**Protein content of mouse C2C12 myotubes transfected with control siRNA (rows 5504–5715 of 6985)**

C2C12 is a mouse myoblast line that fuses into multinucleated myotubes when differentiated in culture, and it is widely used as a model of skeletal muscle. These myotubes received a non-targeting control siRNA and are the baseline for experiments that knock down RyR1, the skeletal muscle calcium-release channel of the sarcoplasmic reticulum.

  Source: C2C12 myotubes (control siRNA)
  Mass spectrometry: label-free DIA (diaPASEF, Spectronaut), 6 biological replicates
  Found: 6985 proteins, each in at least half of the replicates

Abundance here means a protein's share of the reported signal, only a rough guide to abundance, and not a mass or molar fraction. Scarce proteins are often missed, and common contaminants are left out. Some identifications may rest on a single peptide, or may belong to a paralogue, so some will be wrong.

| rank | gene | name | share (ppm) | seen in |
| --- | --- | --- | --- | --- |
| 5504 | Eif4ebp2 | Eukaryotic translation initiation factor 4E-binding protein 2 | 11 | 6/6 |
| 5505 | Syn1 | Synapsin-1 | 11 | 6/6 |
| 5506 | Ugcg | Ceramide glucosyltransferase | 11 | 6/6 |
| 5507 | Lrrc39 | Leucine-rich repeat-containing protein 39 | 11 | 6/6 |
| 5508 | Prxl2c | Peroxiredoxin-like 2C | 11 | 6/6 |
| 5509 | Mtatp6 | ATP synthase F(0) complex subunit a | 11 | 5/6 |
| 5510 | Suz12 | Polycomb protein Suz12 | 11 | 6/6 |
| 5511 | Ankrd50 | Ankyrin repeat domain 50 | 11 | 6/6 |
| 5512 | Gprc5a | Retinoic acid-induced protein 3 | 11 | 6/6 |
| 5513 | Slu7 | Pre-mRNA-splicing factor SLU7 | 11 | 6/6 |
| 5514 | Ehmt1 | Histone-lysine N-methyltransferase EHMT1 | 11 | 6/6 |
| 5515 | Ankrd54 | Ankyrin repeat domain-containing protein 54 | 11 | 6/6 |
| 5516 | Kat7 | Histone acetyltransferase KAT7 | 11 | 6/6 |
| 5517 | Stag2 | Cohesin subunit SA-2 | 11 | 6/6 |
| 5518 | Eri1 | 3'-5' exoribonuclease 1 | 11 | 6/6 |
| 5519 | Rflnb | Refilin-B | 11 | 6/6 |
| 5520 | Rabep2 | Rab GTPase-binding effector protein 2 | 11 | 6/6 |
| 5521 | Eya3 | Eyes absent homolog | 11 | 6/6 |
| 5522 | Q9DAY5 | UPF0669 protein C6orf120 homolog | 11 | 5/6 |
| 5523 | Trappc1 | Trafficking protein particle complex subunit 1 | 11 | 6/6 |
| 5524 | Vps50 | Syndetin | 11 | 6/6 |
| 5525 | Cog8 | Conserved oligomeric Golgi complex subunit 8 | 11 | 6/6 |
| 5526 | Adgrg6 | Adhesion G-protein coupled receptor G6 | 11 | 5/6 |
| 5527 | Fars2 | Phenylalanine--tRNA ligase, mitochondrial | 11 | 6/6 |
| 5528 | Tlr2 | Toll-like receptor 2 | 11 | 6/6 |
| 5529 | Zmynd11 | Zinc finger MYND domain-containing protein 11 | 11 | 6/6 |
| 5530 | Nfya | Nuclear transcription factor Y subunit alpha | 11 | 6/6 |
| 5531 | Hmgn1 | Non-histone chromosomal protein HMG-14 | 11 | 6/6 |
| 5532 | Tmem179b | Transmembrane protein 179B | 11 | 6/6 |
| 5533 | Rnf214 | RING finger protein 214 | 11 | 6/6 |
| 5534 | Bod1l | Biorientation of chromosomes in cell division protein 1-like 1 | 11 | 6/6 |
| 5535 | Slc25a42 | Mitochondrial coenzyme A transporter SLC25A42 | 11 | 6/6 |
| 5536 | Smad3 | Mothers against decapentaplegic homolog 3 | 11 | 6/6 |
| 5537 | Itprip | Inositol 1,4,5-trisphosphate receptor-interacting protein | 11 | 6/6 |
| 5538 | Gtf2e1 | General transcription factor IIE subunit 1 | 11 | 6/6 |
| 5539 | Pigg | Phosphatidylinositol glycan anchor biosynthesis, class G | 11 | 6/6 |
| 5540 | Wdr48 | WD repeat-containing protein 48 | 11 | 6/6 |
| 5541 | Rangrf | Ran guanine nucleotide release factor | 11 | 6/6 |
| 5542 | Dhx37 | DEAH (Asp-Glu-Ala-His) box polypeptide 37 | 11 | 6/6 |
| 5543 | Fam98c | Family with sequence similarity 98, member C | 11 | 6/6 |
| 5544 | Gclc | Glutamate--cysteine ligase catalytic subunit | 11 | 6/6 |
| 5545 | Mtfr1 | Mitochondrial fission regulator 1 | 11 | 6/6 |
| 5546 | Mapk14 | Mitogen-activated protein kinase 14 | 11 | 6/6 |
| 5547 | Acy1 | Aminoacylase-1 | 11 | 6/6 |
| 5548 | Heatr6 | HEAT repeat-containing protein 6 | 11 | 6/6 |
| 5549 | Usp34 | Ubiquitin carboxyl-terminal hydrolase 34 | 11 | 6/6 |
| 5550 | Mtrf1l | Peptide chain release factor 1-like, mitochondrial | 11 | 6/6 |
| 5551 | Brap | BRCA1-associated protein | 11 | 6/6 |
| 5552 | Heatr5a | HEAT repeat-containing protein 5A | 11 | 6/6 |
| 5553 | Toe1 | Target of EGR1 protein 1 | 11 | 6/6 |
| 5554 | Ccnd3 | G1/S-specific cyclin-D3 | 11 | 6/6 |
| 5555 | Ccdc9b | Coiled-coil domain-containing protein 9B | 11 | 6/6 |
| 5556 | Ttc9 | Tetratricopeptide repeat protein 9A | 11 | 6/6 |
| 5557 | Fgd3 | FYVE, RhoGEF and PH domain-containing protein 3 | 11 | 6/6 |
| 5558 | Sema6a | Semaphorin-6A | 11 | 6/6 |
| 5559 | Xpr1 | Solute carrier family 53 member 1 | 11 | 6/6 |
| 5560 | Eno2 | Gamma-enolase | 11 | 6/6 |
| 5561 | Ccdc137 | Coiled-coil domain-containing protein 137 | 11 | 6/6 |
| 5562 | Cdc42se1 | CDC42 small effector protein 1 | 11 | 6/6 |
| 5563 | Zfp36l1 | mRNA decay activator protein ZFP36L1 | 11 | 6/6 |
| 5564 | Cks2 | Cyclin-dependent kinases regulatory subunit 2 | 11 | 6/6 |
| 5565 | Med4 | Mediator of RNA polymerase II transcription subunit 4 | 11 | 6/6 |
| 5566 | Pi4kb | Phosphatidylinositol 4-kinase beta | 11 | 6/6 |
| 5567 | Fam76a | Protein FAM76A | 11 | 6/6 |
| 5568 | Ppp1r21 | Protein phosphatase 1 regulatory subunit 21 | 11 | 6/6 |
| 5569 | Brwd1 | Bromodomain and WD repeat-containing protein 1 | 11 | 6/6 |
| 5570 | Coq2 | 4-hydroxybenzoate polyprenyltransferase, mitochondrial | 11 | 6/6 |
| 5571 | Mapkap1 | Target of rapamycin complex 2 subunit MAPKAP1 | 11 | 6/6 |
| 5572 | Ncapd2 | Condensin complex subunit 1 | 11 | 6/6 |
| 5573 | Med27 | Mediator of RNA polymerase II transcription subunit 27 | 11 | 6/6 |
| 5574 | E2f4 | Transcription factor E2F4 | 11 | 6/6 |
| 5575 | Tasor2 | Protein TASOR 2 | 11 | 6/6 |
| 5576 | Hsf1 | Heat shock factor protein 1 | 11 | 5/6 |
| 5577 | Adamtsl1 | ADAMTS-like protein 1 | 11 | 6/6 |
| 5578 | Ikbkg | NF-kappa-B essential modulator | 11 | 6/6 |
| 5579 | Rft1 | Man(5)GlcNAc(2)-PP-dolichol translocation protein RFT1 | 11 | 6/6 |
| 5580 | Selenom | Selenoprotein M | 11 | 6/6 |
| 5581 | Atg7 | Ubiquitin-like modifier-activating enzyme ATG7 | 11 | 6/6 |
| 5582 | Tmub1 | Transmembrane and ubiquitin-like domain-containing protein 1 | 11 | 4/6 |
| 5583 | Ccdc97 | Coiled-coil domain-containing protein 97 | 11 | 6/6 |
| 5584 | Riok1 | Serine/threonine-protein kinase RIO1 | 11 | 6/6 |
| 5585 | Saal1 | Protein SAAL1 | 11 | 6/6 |
| 5586 | Mafg | Transcription factor MafG | 11 | 5/6 |
| 5587 | Gigyf1 | GRB10-interacting GYF protein 1 | 11 | 6/6 |
| 5588 | Ccz1 | Vacuolar fusion protein CCZ1 homolog | 11 | 6/6 |
| 5589 | Cln3 | Battenin | 11 | 4/6 |
| 5590 | Eif1b | Eukaryotic translation initiation factor 1b | 11 | 6/6 |
| 5591 | Abraxas1 | BRCA1-A complex subunit Abraxas 1 | 11 | 6/6 |
| 5592 | Unc5b | Netrin receptor UNC5B | 11 | 6/6 |
| 5593 | Tmem254 | Transmembrane protein 254 | 11 | 4/6 |
| 5594 | Cbx8 | Chromobox protein homolog 8 | 11 | 6/6 |
| 5595 | Q5EBG8 | Uncharacterized protein C1orf50 homolog | 11 | 6/6 |
| 5596 | Mt1 | Metallothionein-1 | 11 | 6/6 |
| 5597 | Ap5z1 | AP-5 complex subunit zeta-1 | 11 | 6/6 |
| 5598 | Fat1 | FAT atypical cadherin 1 | 11 | 6/6 |
| 5599 | Senp7 | Sentrin-specific protease 7 | 11 | 6/6 |
| 5600 | Ccdc25 | Coiled-coil domain-containing protein 25 | 11 | 6/6 |
| 5601 | Anapc10 | Anaphase-promoting complex subunit 10 | 11 | 6/6 |
| 5602 | Gas1 | Growth arrest-specific protein 1 | 11 | 6/6 |
| 5603 | Rc3h2 | Roquin-2 | 11 | 6/6 |
| 5604 | Ube2o | (E3-independent) E2 ubiquitin-conjugating enzyme UBE2O | 11 | 6/6 |
| 5605 | Sirt1 | NAD-dependent protein deacetylase sirtuin-1 | 11 | 6/6 |
| 5606 | Tut1 | Speckle targeted PIP5K1A-regulated poly(A) polymerase | 11 | 6/6 |
| 5607 | Gm16286 | Predicted gene 16286 | 11 | 6/6 |
| 5608 | Hikeshi | Protein Hikeshi | 11 | 6/6 |
| 5609 | Ptprg | Receptor-type tyrosine-protein phosphatase gamma | 11 | 6/6 |
| 5610 | Pkp4 | Plakophilin-4 | 11 | 6/6 |
| 5611 | Bmi1 | Polycomb complex protein BMI-1 | 11 | 6/6 |
| 5612 | B4galt5 | Beta-1,4-galactosyltransferase 5 | 11 | 5/6 |
| 5613 | Srcap | Snf2-related CREBBP activator protein | 11 | 6/6 |
| 5614 | Wrn | Bifunctional 3'-5' exonuclease/ATP-dependent helicase WRN | 11 | 6/6 |
| 5615 | Gk | Glycerol kinase | 11 | 5/6 |
| 5616 | Smap | Small acidic protein | 11 | 6/6 |
| 5617 | Rbms3 | RNA-binding motif, single-stranded-interacting protein 3 | 11 | 6/6 |
| 5618 | Commd7 | COMM domain-containing protein 7 | 11 | 6/6 |
| 5619 | Bloc1s2 | Biogenesis of lysosome-related organelles complex 1 subunit 2 | 11 | 6/6 |
| 5620 | Smad5 | Mothers against decapentaplegic homolog 5 | 11 | 6/6 |
| 5621 | Yy1 | Transcriptional repressor protein YY1 | 11 | 6/6 |
| 5622 | Adgrl2 | Adhesion G protein-coupled receptor L2 | 11 | 6/6 |
| 5623 | Jcad | Junctional cadherin 5-associated protein | 11 | 6/6 |
| 5624 | Slc25a36 | Solute carrier family 25 member 36 | 11 | 6/6 |
| 5625 | Mgp | Matrix Gla protein | 11 | 6/6 |
| 5626 | Shfl | Shiftless antiviral inhibitor of ribosomal frameshifting protein homolog | 11 | 5/6 |
| 5627 | Ccnl2 | Cyclin-L2 | 10 | 6/6 |
| 5628 | Dock11 | Dedicator of cytokinesis protein 11 | 10 | 6/6 |
| 5629 | Afg2a | ATPase family gene 2 protein homolog A | 10 | 6/6 |
| 5630 | Klf3 | Krueppel-like factor 3 | 10 | 6/6 |
| 5631 | Ibtk | Inhibitor of Bruton tyrosine kinase | 10 | 6/6 |
| 5632 | Tbc1d24 | TBC1 domain family member 24 | 10 | 6/6 |
| 5633 | Trappc10 | Trafficking protein particle complex subunit 10 | 10 | 6/6 |
| 5634 | Chd1 | Chromodomain-helicase-DNA-binding protein 1 | 10 | 6/6 |
| 5635 | Armh3 | Armadillo-like helical domain-containing protein 3 | 10 | 6/6 |
| 5636 | Rftn1 | Raftlin | 10 | 6/6 |
| 5637 | Slc1a4 | Neutral amino acid transporter A | 10 | 6/6 |
| 5638 | Znf319 | Zinc finger protein 319 | 10 | 6/6 |
| 5639 | Brat1 | Integrator complex assembly factor BRAT1 | 10 | 6/6 |
| 5640 | Isoc1 | Isochorismatase domain-containing protein 1 | 10 | 6/6 |
| 5641 | Ltbp3 | Latent-transforming growth factor beta-binding protein 3 | 10 | 6/6 |
| 5642 | Rbbp9 | Serine hydrolase RBBP9 | 10 | 6/6 |
| 5643 | Impact | Protein IMPACT | 10 | 6/6 |
| 5644 | Scaper | S phase cyclin A-associated protein in the ER | 10 | 6/6 |
| 5645 | Fzd2 | Frizzled-2 | 10 | 5/6 |
| 5646 | Pstpip1 | Proline-serine-threonine phosphatase-interacting protein 1 | 10 | 6/6 |
| 5647 | C1galt1 | Glycoprotein-N-acetylgalactosamine 3-beta-galactosyltransferase 1 | 10 | 6/6 |
| 5648 | Foxp4 | Forkhead box protein P4 | 10 | 5/6 |
| 5649 | Med6 | Mediator of RNA polymerase II transcription subunit 6 | 10 | 6/6 |
| 5650 | Mpdz | Multiple PDZ domain protein | 10 | 6/6 |
| 5651 | Tspyl1 | Testis-specific Y-encoded-like protein 1 | 10 | 6/6 |
| 5652 | Pik3c3 | Phosphatidylinositol 3-kinase catalytic subunit type 3 | 10 | 6/6 |
| 5653 | Cdk18 | Cyclin-dependent kinase 18 | 10 | 6/6 |
| 5654 | Furin | Furin | 10 | 6/6 |
| 5655 | Morf4l2 | Mortality factor 4-like protein 2 | 10 | 6/6 |
| 5656 | Pkd2 | Polycystin-2 | 10 | 6/6 |
| 5657 | Atg2b | Autophagy-related protein 2 homolog B | 10 | 6/6 |
| 5658 | Pop5 | Ribonuclease P/MRP protein subunit POP5 | 10 | 6/6 |
| 5659 | Q3U6N9 | UPF0488 protein C8orf33 homolog | 10 | 6/6 |
| 5660 | Mthfs | 5-formyltetrahydrofolate cyclo-ligase | 10 | 6/6 |
| 5661 | Cst6 | Cystatin E/M | 10 | 6/6 |
| 5662 | Wnt9a | Protein Wnt-9a | 10 | 6/6 |
| 5663 | Unc119b | Protein unc-119 homolog B | 10 | 6/6 |
| 5664 | Vhl | von Hippel-Lindau disease tumor suppressor | 10 | 6/6 |
| 5665 | Stambpl1 | AMSH-like protease | 10 | 6/6 |
| 5666 | Ccn2 | CCN family member 2 | 10 | 6/6 |
| 5667 | Efcab14 | EF-hand calcium-binding domain-containing protein 14 | 10 | 5/6 |
| 5668 | Fbxl6 | F-box/LRR-repeat protein 6 | 10 | 5/6 |
| 5669 | Rbpms2 | RNA-binding protein with multiple splicing 2 | 10 | 6/6 |
| 5670 | Gmppa | Mannose-1-phosphate guanylyltransferase regulatory subunit alpha | 10 | 6/6 |
| 5671 | Tsc2 | Tuberin | 10 | 6/6 |
| 5672 | Rnf167 | E3 ubiquitin-protein ligase RNF167 | 10 | 6/6 |
| 5673 | Trim2 | Tripartite motif-containing protein 2 | 10 | 6/6 |
| 5674 | Casp12 | Caspase-12 | 10 | 6/6 |
| 5675 | Zng1 | Zinc-regulated GTPase metalloprotein activator 1 | 10 | 6/6 |
| 5676 | Vmn2r108 | Vomeronasal 2, receptor 108 | 10 | 5/6 |
| 5677 | Camk2b | Calcium/calmodulin-dependent protein kinase type II subunit beta | 10 | 6/6 |
| 5678 | Atxn1l | Ataxin-1-like | 10 | 6/6 |
| 5679 | Mbd1 | Methyl-CpG-binding domain protein 1 | 10 | 6/6 |
| 5680 | Chst14 | Carbohydrate sulfotransferase 14 | 10 | 5/6 |
| 5681 | Rrp1 | Ribosomal RNA processing protein 1 homolog A | 10 | 6/6 |
| 5682 | Spag7 | Sperm-associated antigen 7 | 10 | 6/6 |
| 5683 | Tradd | Tumor necrosis factor receptor type 1-associated DEATH domain protein | 10 | 6/6 |
| 5684 | Magi1 | Membrane-associated guanylate kinase, WW and PDZ domain-containing protein 1 | 10 | 5/6 |
| 5685 | Nbeal1 | Neurobeachin-like 1 | 10 | 6/6 |
| 5686 | Dnm3 | Dynamin-3 | 10 | 5/6 |
| 5687 | Rilpl1 | RILP-like protein 1 | 10 | 6/6 |
| 5688 | Actr6 | Actin-related protein 6 | 10 | 6/6 |
| 5689 | Slc9a2 | Sodium/hydrogen exchanger 2 | 10 | 6/6 |
| 5690 | Rnpc3 | RNA-binding region-containing protein 3 | 10 | 6/6 |
| 5691 | Ltv1 | Protein LTV1 homolog | 10 | 6/6 |
| 5692 | Foxj3 | Forkhead box protein J3 | 10 | 6/6 |
| 5693 | Fam126a | Hyccin | 10 | 6/6 |
| 5694 | Rhoq | Rho-related GTP-binding protein RhoQ | 10 | 6/6 |
| 5695 | Osbpl1a | Oxysterol-binding protein-related protein 1 | 10 | 6/6 |
| 5696 | Sipa1l1 | Signal-induced proliferation-associated 1-like protein 1 | 10 | 6/6 |
| 5697 | Mtx3 | Metaxin | 10 | 6/6 |
| 5698 | Med28 | Mediator of RNA polymerase II transcription subunit 28 | 10 | 5/6 |
| 5699 | Rhoj | Rho-related GTP-binding protein RhoJ | 10 | 6/6 |
| 5700 | Wdr59 | GATOR2 complex protein WDR59 | 10 | 6/6 |
| 5701 | Atrn | Attractin | 10 | 6/6 |
| 5702 | Irs1 | Insulin receptor substrate 1 | 10 | 6/6 |
| 5703 | Mettl1 | tRNA (guanine-N(7)-)-methyltransferase | 10 | 6/6 |
| 5704 | Ppat | Amidophosphoribosyltransferase | 10 | 6/6 |
| 5705 | Psen1 | Presenilin-1 | 10 | 6/6 |
| 5706 | Ap4e1 | AP-4 complex subunit epsilon-1 | 10 | 6/6 |
| 5707 | Smarcad1 | SWI/SNF-related matrix-associated actin-dependent regulator of chromatin subfamily A containing DEAD/H box 1 | 10 | 6/6 |
| 5708 | Appl2 | DCC-interacting protein 13-beta | 10 | 6/6 |
| 5709 | Atf6 | Cyclic AMP-dependent transcription factor ATF-6 alpha | 10 | 6/6 |
| 5710 | Pik3r2 | Phosphatidylinositol 3-kinase regulatory subunit beta | 10 | 6/6 |
| 5711 | Smyd5 | Protein-lysine N-trimethyltransferase SMYD5 | 10 | 6/6 |
| 5712 | Dnajc9 | DnaJ homolog subfamily C member 9 | 10 | 6/6 |
| 5713 | Dcaf11 | DDB1- and CUL4-associated factor 11 | 10 | 6/6 |
| 5714 | Ppp6r1 | Serine/threonine-protein phosphatase 6 regulatory subunit 1 | 10 | 6/6 |
| 5715 | Osgep | tRNA N6-adenosine threonylcarbamoyltransferase | 10 | 6/6 |